Proline dehydrogenase (PRODH) in Sus scrofa [M3V806]

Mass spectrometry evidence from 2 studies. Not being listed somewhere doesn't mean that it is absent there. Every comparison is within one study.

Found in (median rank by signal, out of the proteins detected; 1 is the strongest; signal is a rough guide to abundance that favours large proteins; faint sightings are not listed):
  jejunum; #920 of 3500 (1 study)
  caudate nucleus; #2700 of 5100 (1 study)
  duodenum; #2300 of 3500 (1 study)
  cerebral cortex; #2900 of 4600 (1 study)